== Sus scrofa CLPTM1L Lipid scramblase CLPTM1L [F1S026] ==

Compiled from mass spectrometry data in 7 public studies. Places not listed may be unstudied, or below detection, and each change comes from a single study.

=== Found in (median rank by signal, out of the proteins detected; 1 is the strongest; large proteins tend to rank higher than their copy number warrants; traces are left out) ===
granulosa cells  no. 1100 of 3100 (1 study)
pancreas  no. 2600 of 6900 (1 study)
anterior pituitary cells  no. 2900 of 6400 (1 study)
pituitary gland  no. 3000 of 6400 (1 study)
pancreatic ductal organoids  no. 4400 of 8300 (1 study)
liver  no. 3700 of 5600 (1 study)
lung  no. 4000 of 6100 (1 study)